TFRC (Equus caballus transferrin receptor (p90, CD71) (TFRC), mRNA.) in Equus caballus [ENSECAP00000021947]

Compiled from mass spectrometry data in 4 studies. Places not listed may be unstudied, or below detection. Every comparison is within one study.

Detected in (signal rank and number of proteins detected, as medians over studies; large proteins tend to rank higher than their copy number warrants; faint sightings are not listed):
- myofibroblasts [rank 680 of 3200 (1 study)]
- left ventricle [rank 1100 of 4500 (1 study)]
- right atrium [rank 1200 of 4800 (1 study)]
- right ventricle [rank 1300 of 4600 (1 study)]
- left atrium [rank 1500 of 3500 (2 studies, 1300 to 1600)]

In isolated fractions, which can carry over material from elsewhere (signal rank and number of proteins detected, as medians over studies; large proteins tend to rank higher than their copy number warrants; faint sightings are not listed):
- blood plasma, depleted of abundant proteins [rank 93 of 930 (1 study)]